DHX16 (Pre-mRNA-splicing factor ATP-dependent RNA helicase DHX16) in Sus scrofa [Q767K6]

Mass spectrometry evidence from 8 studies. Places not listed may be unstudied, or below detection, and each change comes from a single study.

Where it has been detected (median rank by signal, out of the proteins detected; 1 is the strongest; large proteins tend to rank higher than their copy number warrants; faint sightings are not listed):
granulosa cells; #1700 of 4300 (1 study)
distal colon; #1900 of 3200 (1 study)
heart left ventricle; #2100 of 3500 (1 study)
ileum; #2100 of 3300 (1 study)
endometrium; #2900 of 5100 (1 study)
pancreatic ductal organoids; #4300 of 8300 (1 study)
pancreas; #4000 of 6500 (2 studies, 3500 to 4500)
lung; #4200 of 6100 (1 study)